## FAHD2A Oxaloacetate tautomerase FAHD2A, mitochondrial in Homo sapiens [Q96GK7] (entries 1 to 299 of 599)

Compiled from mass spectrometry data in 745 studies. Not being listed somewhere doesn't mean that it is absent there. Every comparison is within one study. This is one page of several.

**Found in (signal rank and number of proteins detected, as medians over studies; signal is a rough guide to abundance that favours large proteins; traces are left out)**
- 2-cell embryo; no. 270 of 6100 (1 study)
- germinal vesicle oocytes; no. 270 of 6000 (1 study)
- blastocyst; no. 380 of 5800 (1 study)
- oocytes; no. 280 of 1900 (1 study)
- primary hepatocytes; no. 500 of 5400 (2 studies, 360 to 640)
- retinal pigment epithelium; no. 580 of 7100 (1 study)
- liver; no. 500 of 4800 (14 studies, middle half 450 to 590)
- occipital artery; no. 590 of 4200 (1 study)
- liver spheroids; no. 380 of 1500 (1 study)
- induced hepatocytes; no. 830 of 5900 (1 study)
- temporal artery; no. 710 of 4200 (1 study)
- right atrium; no. 840 of 5200 (2 studies, 760 to 920)
- left atrium; no. 880 of 5300 (1 study)
- sperm; no. 770 of 4000 (7 studies, 400 to 1100)
- skin tumor; no. 990 of 6500 (1 study)
- glioma stem cells; no. 1100 of 7000 (3 studies, 1000 to 2300)
- nasal mucosa; no. 800 of 4000 (1 study)
- thyroid; no. 600 of 2200 (1 study)
- NCI-H660 cells; no. 1300 of 9500 (1 study)
- heart; no. 880 of 4200 (3 studies, 850 to 1400)
- prostate cancer organoids; no. 1200 of 7100 (1 study)
- premotor cortex; no. 860 of 3700 (1 study)
- H460 cells; no. 1100 of 6500 (1 study)
- heart left ventricle; no. 930 of 4300 (4 studies, 690 to 2800)
- right ventricle myocardium; no. 750 of 2600 (1 study)
- left ventricle; no. 1000 of 5000 (5 studies, 680 to 1200)
- adrenal gland; no. 1200 of 6300 (3 studies, 1100 to 1800)
- U-87 MG cells; no. 1300 of 7400 (3 studies, 1300 to 2000)
- LGG275 astrocytoma cells; no. 1100 of 5300 (1 study)
- cardiac organoids; no. 870 of 3400 (1 study)
- AMO-1 cells; no. 1100 of 5300 (1 study)
- glioblastoma stem cells; no. 900 of 3400 (1 study)
- iPSC-derived cardiomyocytes; no. 1200 of 6000 (5 studies, 980 to 1600)
- foreskin fibroblasts; no. 1500 of 9000 (1 study)
- iPSC-derived astrocytes (Homo sapiens with JC polyomavirus); no. 1300 of 7600 (1 study)
- stem cell-derived cerebral organoids; no. 1200 of 5600 (1 study)
- interventricular septum; no. 1100 of 5400 (1 study)
- iPSC-derived astrocytes; no. 1300 of 6900 (3 studies, 1000 to 2500)
- proximal tubular epithelial cells; no. 1200 of 6400 (1 study)
- HMy2.C1R cells; no. 1400 of 7700 (1 study)
- midbrain organoids; no. 1300 of 6300 (1 study)
- HCA2 fibroblasts; no. 710 of 2000 (1 study)
- small intestine epithelium; no. 480 of 890 (1 study)
- brain; no. 1100 of 4700 (5 studies, 850 to 1900)
- temporal lobe; no. 1000 of 3800 (1 study)
- white matter; no. 1200 of 5200 (2 studies, 1000 to 1400)
- SW1463 cells; no. 1500 of 8600 (1 study)
- parietal cortex; no. 1000 of 3700 (1 study)
- low-grade serous ovarian carcinoma cell lines; no. 1200 of 5500 (1 study)
- iPSC-derived macrophages; no. 1200 of 5300 (3 studies, 720 to 1600)
- microglia; no. 1500 of 7200 (1 study)
- kidney tubules; no. 1200 of 5000 (1 study)
- LM3 cells; no. 1300 of 5300 (1 study)
- HFFF2 cells; no. 1500 of 6700 (1 study)
- lymphoma cell lines; no. 1700 of 9100 (1 study)
- imBMEP-A cells; no. 1100 of 3500 (1 study)
- HepaRG cells; no. 870 of 2200 (1 study)
- pancreatic stellate cells; no. 1200 of 4200 (1 study)
- KYSE-270 cells; no. 1700 of 8300 (1 study)
- choroid plexus organoids; no. 1500 of 6300 (1 study)
- pancreatic cancer cells; no. 1600 of 7000 (2 studies, 1500 to 1700)
- LP-1 cells; no. 1700 of 8100 (1 study)
- COR-L24 cells; no. 1700 of 8500 (1 study)
- differentiated neural progenitor cells; no. 1400 of 5900 (1 study)
- bone marrow plasma cells; no. 1300 of 4900 (2 studies, 1000 to 1600)
- hippocampus; no. 1200 of 4200 (3 studies, 810 to 2200)
- prefrontal cortex; no. 1300 of 5100 (2 studies, 800 to 1900)
- gingival fibroblasts (Homo sapiens with Human alphaherpesvirus 1); no. 1400 of 5200 (1 study)
- pericytes; no. 1500 of 6500 (1 study)
- MCF7-TR cells; no. 1100 of 3100 (1 study)
- cholangiocytes; no. 1600 of 7500 (1 study)
- kidney; no. 1200 of 3900 (3 studies, 1100 to 1300)
- OKF6/TERT1 cells; no. 1200 of 4100 (1 study)
- 22Rv1 cells; no. 1400 of 5100 (5 studies, 1100 to 3100)
- astrocytes (Homo sapiens with Human immunodeficiency virus 1 with Severe acute respiratory syndrome coronavirus 2); no. 1400 of 5600 (1 study)
- left ventricle myocardium; no. 1000 of 2700 (2 studies, 730 to 1300)
- frontal cortex; no. 1200 of 3900 (4 studies, 1100 to 1300)
- embryonic stem cells; no. 1800 of 8100 (4 studies, 1100 to 2000)
- cerebral cortex; no. 1500 of 5500 (4 studies, 760 to 2000)
- soleus muscle; no. 1200 of 3600 (1 study)
- GSC456 glioblastoma stem cells; no. 1700 of 7000 (1 study)
- MRC-5 cells (Homo sapiens with Simian adenovirus Y25 with Severe acute respiratory syndrome coronavirus 2); no. 1500 of 5900 (1 study)
- adipocytes; no. 1200 of 3700 (2 studies, 980 to 1500)
- A549 cells (Homo sapiens with Influenza A virus); no. 1900 of 8800 (2 studies, 1600 to 2100)
- SIG-M5 cells; no. 1500 of 5800 (1 study)
- RPMI-8226 cells; no. 1400 of 4500 (2 studies, 1000 to 1700)
- MDA-MB-231-LM2 cells; no. 1500 of 5600 (1 study)
- RC-K8 cells; no. 1800 of 7800 (1 study)
- KM12C cells; no. 1700 of 6800 (1 study)
- MRC-5 cells; no. 1600 of 5900 (1 study)
- CD34+ hematopoietic stem/progenitor cells; no. 1700 of 7000 (1 study)
- substantia nigra; no. 1400 of 5000 (2 studies, 810 to 2100)
- Calu-3 cells; no. 1800 of 7400 (2 studies, 1600 to 1900)
- H441 cells; no. 1800 of 7700 (2 studies, 1700 to 1900)
- pancreatic islets; no. 1600 of 5800 (2 studies, 810 to 2300)
- cerebral organoids; no. 1600 of 6500 (4 studies, 1100 to 2400)
- aortic endothelial cells; no. 1900 of 8600 (1 study)
- astrocytes (Homo sapiens with Severe acute respiratory syndrome coronavirus 2); no. 1500 of 5600 (1 study)
- myocardium; no. 1100 of 2800 (1 study)
- colorectal cancer organoid cells; no. 1400 of 4700 (2 studies, 980 to 1900)
- SGBS preadipocytes; no. 1100 of 2600 (1 study)
- OVCAR-8 cells; no. 1600 of 6000 (1 study)
- iPSC-derived neurons; no. 1700 of 6800 (4 studies, 810 to 2600)
- MFM223 and MDA-MB-231 cells; no. 1700 of 6900 (1 study)
- SW480 cells; no. 1800 of 7400 (6 studies, 1000 to 2200)
- blood outgrowth endothelial cells; no. 1900 of 8300 (1 study)
- N/TERT-1 keratinocytes; no. 1800 of 6900 (1 study)
- MDA-MB-468 cells; no. 1700 of 6700 (3 studies, 1400 to 5100)
- brain endothelial cells; no. 2000 of 8500 (1 study)
- HFFF2 cells (Homo sapiens with Human betaherpesvirus 5); no. 1800 of 6800 (1 study)
- Calu-3 cells (Homo sapiens with Severe acute respiratory syndrome coronavirus 2); no. 1900 of 7400 (4 studies, 1600 to 2000)
- mammary xenograft tumor (Homo sapiens with Mus musculus); no. 2000 of 8100 (1 study)
- lung microvascular endothelial cells; no. 1500 of 4600 (1 study)
- medulla oblongata; no. 1200 of 2900 (1 study)
- induced pluripotent stem cells; no. 1900 of 7700 (15 studies, middle half 1600 to 2200)
- OECM-1 cells; no. 1800 of 6700 (1 study)
- exocrine pancreas parenchyma; no. 1700 of 5900 (1 study)
- OPM-2 cells; no. 2000 of 8100 (1 study)
- VL-17A cells; no. 1700 of 6100 (1 study)
- cardiac endothelial cells; no. 2000 of 8400 (1 study)
- lung endothelial cells; no. 2100 of 8500 (1 study)
- kidney endothelial cells; no. 2100 of 8500 (1 study)
- D283 Med cells; no. 2200 of 9600 (1 study)
- iPSC-derived midbrain progenitor cells; no. 1800 of 6700 (1 study)
- iPSC-derived microglia; no. 1800 of 6500 (3 studies, 1700 to 2200)
- hippocampal graft (Homo sapiens with Mus musculus); no. 2000 of 7600 (1 study)
- LNCaP-abl cells; no. 990 of 1900 (1 study)
- glioblastoma cells; no. 1900 of 6800 (4 studies, 1300 to 3800)
- UPMM3 cells; no. 1300 of 3200 (1 study)
- lung adenocarcinoma cells; no. 1900 of 7100 (2 studies, 1500 to 2400)
- HUVEC-CS cells; no. 1800 of 5900 (1 study)
- astrocytes; no. 1600 of 4800 (2 studies, 1500 to 1700)
- kidney tubular epithelial cells; no. 2200 of 9200 (1 study)
- intestine; no. 1200 of 2600 (1 study)
- subcutaneous adipose tissue; no. 1500 of 3900 (3 studies, 980 to 1600)
- SW620 cells; no. 1900 of 6700 (4 studies, 1700 to 2100)
- pericytes (Homo sapiens with Severe acute respiratory syndrome coronavirus 2); no. 1900 of 6500 (1 study)
- H4 cells; no. 1700 of 5100 (1 study)
- NB4 cells; no. 1800 of 6000 (1 study)
- trigeminal ganglion; no. 1100 of 2300 (1 study)
- Huh1 cells; no. 1800 of 5900 (2 studies)
- pericytes (Homo sapiens with Human immunodeficiency virus 1 with Severe acute respiratory syndrome coronavirus 2); no. 1900 of 6500 (1 study)
- liver endothelial cells; no. 2200 of 8400 (1 study)
- SU.86.86 cells; no. 2100 of 7900 (1 study)
- ERα-CALUX cells; no. 1600 of 4700 (1 study)
- HL-60 cells; no. 1800 of 5500 (2 studies, 1600 to 1900)
- EA.hy926 cells; no. 2100 of 7900 (2 studies, 1300 to 2900)
- exocrine pancreas; no. 1800 of 5800 (2 studies, 1400 to 2200)
- KG-1 cells; no. 1900 of 6000 (1 study)
- U2OS cells; no. 1900 of 6000 (14 studies, middle half 1700 to 2000)
- NCI-H929 cells; no. 2200 of 8500 (1 study)
- endothelial colony forming cells; no. 2200 of 8300 (1 study)
- kidney cortex; no. 1900 of 6200 (1 study)
- Jurkat cells; no. 2000 of 6500 (12 studies, middle half 1200 to 2500)
- ABC-1 cells; no. 1400 of 3300 (1 study)
- high-grade glioma; no. 1700 of 4600 (1 study)
- endometrium; no. 1500 of 4000 (1 study)
- SK-MEL-2 cells; no. 2000 of 6600 (1 study)
- T2 cells; no. 1700 of 4700 (1 study)
- craniopharyngioma; no. 1500 of 3600 (1 study)
- coronary artery endothelial cells; no. 1600 of 3900 (4 studies, 1200 to 1900)
- brain organoids (Homo sapiens with Oropouche virus); no. 1800 of 5200 (1 study)
- meibomian gland carcinoma cells; no. 1500 of 3800 (1 study)
- HEL92.1.7 cells; no. 1900 of 5800 (1 study)
- SK-N-BE(2) cells; no. 2200 of 7600 (1 study)
- OV81.2 cells; no. 2100 of 7200 (1 study)
- 1BR3-hTERT cells; no. 2100 of 7400 (1 study)
- 293T cells; no. 2200 of 7600 (1 study)
- acute myeloid leukemia cells; no. 1600 of 4300 (1 study)
- hTERT RPE-1 cells; no. 2200 of 7800 (2 studies, 2000 to 2400)
- AML cells; no. 1900 of 5800 (4 studies, 1400 to 3600)
- CD4+ T cells; no. 2200 of 7700 (2 studies, 1600 to 2800)
- OVSAHO cells; no. 1800 of 5000 (1 study)
- keratinocytes; no. 1700 of 4400 (2 studies, 1100 to 2200)
- MOLT-4 cells; no. 2000 of 6100 (1 study)
- HepG2 cells; no. 2100 of 7000 (16 studies, middle half 1700 to 2900)
- occipital cortex; no. 1600 of 3800 (1 study)
- BT40 cells; no. 1700 of 4600 (1 study)
- esophagus; no. 2000 of 5900 (2 studies, 1700 to 2200)
- SUM159PT cells; no. 2000 of 6400 (3 studies, 1100 to 2900)
- OMM2.3 cells; no. 1500 of 3300 (1 study)
- BT-474 cells; no. 2000 of 6100 (3 studies, 890 to 3700)
- platelets; no. 1600 of 3800 (2 studies, 1300 to 1900)
- myotubes; no. 1800 of 4800 (1 study)
- 293T cells (Homo sapiens with Severe acute respiratory syndrome coronavirus 2); no. 2200 of 7600 (1 study)
- ReN-derived astrocytes; no. 1200 of 2300 (1 study)
- UPMD2 cells; no. 1400 of 3200 (1 study)
- A549 cells (Homo sapiens with Influenza B virus); no. 1900 of 5300 (1 study)
- cardiac microtissue; no. 1500 of 3300 (1 study)
- kidney organoids; no. 1500 of 3500 (1 study)
- K562 cells; no. 2100 of 6600 (16 studies, middle half 1600 to 2700)
- bile; no. 1200 of 2000 (2 studies, 1100 to 1300)
- LPS141 cells; no. 2100 of 6600 (1 study)
- neural stem cells; no. 2400 of 8400 (2 studies, 1900 to 2900)
- SeAx cells; no. 1600 of 3500 (1 study)
- A549 cells; no. 2300 of 7400 (16 studies, middle half 2000 to 2700)
- breast; no. 2100 of 6600 (2 studies, 1900 to 2400)
- ovarian tumor; no. 2400 of 8100 (2 studies, 2300 to 2500)
- PC-3 cells; no. 2300 of 7200 (6 studies, 1600 to 3700)
- prostate cancer cells; no. 2400 of 8400 (2 studies, 1800 to 3100)
- Mast97 cells; no. 2500 of 8700 (1 study)
- HEK293 cells; no. 2200 of 7100 (26 studies, middle half 1900 to 2900)
- induced neurons; no. 2200 of 6700 (4 studies, 1400 to 3200)
- pancreatic stroma; no. 2000 of 5300 (1 study)
- QBI-293 cells; no. 2200 of 7000 (1 study)
- SNU-423 cells; no. 2200 of 6600 (1 study)
- IMR-90 cells; no. 2300 of 7500 (1 study)
- skeletal muscle myotubes; no. 1500 of 3300 (1 study)
- SUIT-2.028 cells; no. 1100 of 1700 (1 study)
- myospheres; no. 1300 of 2500 (1 study)
- HCC1937 cells; no. 1700 of 4100 (1 study)
- cerebellum; no. 1600 of 3500 (4 studies, 1100 to 2500)
- pancreas; no. 1400 of 2600 (5 studies, 1200 to 1700)
- skin fibroblasts; no. 1900 of 5100 (4 studies, 1000 to 2100)
- RS4;11 cells; no. 2100 of 5800 (1 study)
- HEK293T cells (Homo sapiens with Severe acute respiratory syndrome coronavirus 2); no. 2000 of 5200 (1 study)
- naive pluripotent stem cells; no. 1800 of 4300 (1 study)
- SK-MEL-28 cells; no. 2300 of 7000 (2 studies, 1400 to 3100)
- UPMM2 cells; no. 1500 of 3000 (1 study)
- KURAMOCHI cells; no. 1900 of 5100 (1 study)
- KG-1a cells; no. 2100 of 6000 (1 study)
- B-ALL cells; no. 1200 of 1800 (1 study)
- cultured adipocytes; no. 2100 of 6000 (1 study)
- fibroblasts; no. 2100 of 6000 (4 studies, 2000 to 3400)
- type 2 skeletal muscle fibers; no. 1200 of 1900 (1 study)
- DKFZ-BT40 cells; no. 2100 of 5600 (1 study)
- pancreatic duct-like organoids; no. 2000 of 5000 (2 studies, 1500 to 2400)
- type 1 skeletal muscle fibers; no. 1200 of 1900 (1 study)
- hESC-derived organoids; no. 2400 of 7200 (1 study)
- colon organoids; no. 2400 of 7500 (1 study)
- BeWo b30 cells; no. 1800 of 4000 (1 study)
- dentate gyrus; no. 2000 of 4900 (1 study)
- iPS cells; no. 2400 of 7100 (2 studies, 1700 to 3100)
- aortic smooth muscle cells; no. 2000 of 5300 (1 study)
- SW480 and SW620 cells; no. 1700 of 3700 (1 study)
- cancer-associated fibroblasts; no. 2300 of 6700 (2 studies, 2000 to 2600)
- dermal fibroblasts; no. 2200 of 5800 (7 studies, 1500 to 2600)
- HMC3 cells; no. 2500 of 8100 (2 studies, 2500 to 2600)
- melanoma; no. 2400 of 7300 (3 studies, 2200 to 3200)
- brain microvascular endothelial cells; no. 2000 of 4900 (5 studies, 1700 to 3000)
- granulosa cells; no. 2200 of 5700 (1 study)
- ovary; no. 1700 of 3600 (2 studies, 1100 to 2400)
- PSN1 cells; no. 2700 of 8900 (1 study)
- stem cell-derived islets; no. 2000 of 4700 (1 study)
- KCNR cells; no. 2700 of 8700 (1 study)
- LS1034 cells; no. 2500 of 7900 (1 study)
- dermal microvascular endothelial cells; no. 2300 of 6700 (2 studies, 2300 to 2400)
- NB1 cells; no. 2600 of 8300 (2 studies, 2100 to 3200)
- differentiated neurons; no. 1600 of 3200 (1 study)
- H1299 cells; no. 2500 of 7300 (3 studies, 1800 to 2600)
- internal thoracic artery endothelial cells; no. 1600 of 3000 (1 study)
- PEO1 cells; no. 2300 of 6300 (1 study)
- skin; no. 1900 of 4200 (6 studies, 1300 to 2600)
- A549 cells (Homo sapiens with Simian adenovirus Y25 with Severe acute respiratory syndrome coronavirus 2); no. 2300 of 6400 (1 study)
- glioblastoma primary cells; no. 1600 of 3200 (1 study)
- anterior lens capsule; no. 2100 of 5500 (1 study)
- MEG-01 cells; no. 2500 of 7300 (2 studies, 2100 to 2800)
- skeletal muscle; no. 1400 of 2400 (10 studies, middle half 1200 to 1600)
- SK-BR-3 cells; no. 2200 of 5700 (2 studies, 780 to 3600)
- colorectal tumor; no. 2900 of 10000 (1 study)
- HEK293T cells; no. 2300 of 6300 (28 studies, middle half 2000 to 2800)
- OVCAR-3 cells; no. 2700 of 8700 (2 studies, 2600 to 2800)
- SK-OV-3 cells; no. 2000 of 4900 (1 study)
- CD8+ T cells; no. 1600 of 2900 (1 study)
- KM12SM cells; no. 2400 of 6700 (1 study)
- cancer cell lines; no. 2400 of 6600 (1 study)
- thoracic aorta; no. 2500 of 6800 (1 study)
- CD4+ CAR-T cells; no. 2100 of 5100 (1 study)
- urothelial tumor cells; no. 1800 of 3700 (1 study)
- HUVEC; no. 2600 of 7500 (4 studies, 1900 to 4000)
- umbilical vein endothelial cells; no. 2300 of 5900 (3 studies, 2000 to 2900)
- AC16 cells; no. 2400 of 6500 (2 studies, 1700 to 3200)
- pelvis; no. 2200 of 5400 (1 study)
- HBLAK cells; no. 1500 of 2400 (1 study)
- trophectoderm-like cells; no. 2800 of 8600 (1 study)
- OV231 cells; no. 2600 of 7200 (1 study)
- 92-1 cells; no. 1600 of 2900 (1 study)
- RKO cells; no. 2600 of 7300 (2 studies, 2200 to 3000)
- DLD-1 cells; no. 2700 of 7800 (4 studies, 2300 to 3500)
- mobilized peripheral blood CD34+ cells; no. 2800 of 8300 (1 study)
- Ewing sarcoma xenograft tumors (Homo sapiens with Mus musculus); no. 2300 of 5600 (1 study)
- organotypic epidermis; no. 2500 of 6700 (1 study)
- cortical organoids; no. 2200 of 4900 (3 studies, 1500 to 2900)
- olfactory bulb; no. 1700 of 3000 (2 studies, 1100 to 2300)
- MD55A3 cells; no. 2700 of 7700 (1 study)
- Kasumi-1 cells; no. 2100 of 4500 (3 studies, 1500 to 2400)
- T24 cells; no. 2700 of 7700 (2 studies, 2400 to 3000)
- urothelial tumoroids; no. 1900 of 3800 (1 study)
- MIA PaCa-2 cells; no. 2400 of 6100 (5 studies, 1500 to 3300)
- MV4-11 cells; no. 2600 of 6700 (5 studies, 1900 to 3300)
- mesenchymal stem cells; no. 2600 of 7200 (2 studies, 2500 to 2800)
- Caco-2 cells; no. 2300 of 5200 (5 studies, 1100 to 2700)
- JHOC-5 cells; no. 2600 of 6900 (2 studies, 2300 to 2900)
- T cells; no. 2300 of 5300 (2 studies, 2000 to 2500)
- articular chondrocytes; no. 2700 of 7200 (1 study)
- Ramos cells; no. 2100 of 4500 (3 studies, 1300 to 2600)
- HaCaT cells (Homo sapiens with Human alphaherpesvirus 1); no. 2400 of 5800 (1 study)
- MAST109 cells; no. 3000 of 8700 (1 study)
- visceral adipose tissue; no. 1500 of 2300 (1 study)